Title: NTR1 – Thioredoxin reductase 1, mitochondrial in Arabidopsis thaliana

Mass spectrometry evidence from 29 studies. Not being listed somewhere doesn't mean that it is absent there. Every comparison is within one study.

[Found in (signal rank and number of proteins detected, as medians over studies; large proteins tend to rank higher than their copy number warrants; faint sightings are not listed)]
seed: no. 1600 of 7800 (1 study)
seedling (Arabidopsis thaliana with Actinacidiphila bryophytorum): no. 1000 of 2400 (1 study)
seedling (Arabidopsis thaliana with Actinacidiphila cocklensis): no. 1100 of 2400 (1 study)
seedling: no. 2200 of 5000 (11 studies, middle half 1500 to 2700)
shoot: no. 2400 of 6000 (3 studies, 2400 to 4000)
rosette: no. 2000 of 3800 (3 studies, 1500 to 2700)
whole plant: no. 2800 of 4900 (3 studies, 1700 to 4600)
leaf: no. 2700 of 4000 (2 studies, 2400 to 2900)
root: no. 3300 of 5700 (4 studies, 2800 to 3800)
cultured cells: no. 3200 of 5100 (2 studies, 2100 to 4400)
cell suspension culture: no. 3200 of 4800 (1 study)

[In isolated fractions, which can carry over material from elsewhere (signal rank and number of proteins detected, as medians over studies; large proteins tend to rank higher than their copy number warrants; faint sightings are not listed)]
cell suspension culture, soluble fraction: no. 1500 of 6000 (1 study)

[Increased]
seedlings of Arabidopsis thaliana Col-0; 150 mM NaCl for 2 days vs untreated, in Col-0: 33x (n=3)

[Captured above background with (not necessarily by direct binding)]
streptavidin pull-downs of mitochondria from Arabidopsis thaliana root cell cultures; MTF BirA mitochondrial pull-down vs wild-type control pull-down: 3.4x (n=3)
mRACE affinity purifications from Arabidopsis thaliana root cultures; mRACE pull-down of MTF-labelled mitochondria vs wild-type negative control, root cultures: 4.7x (n=3)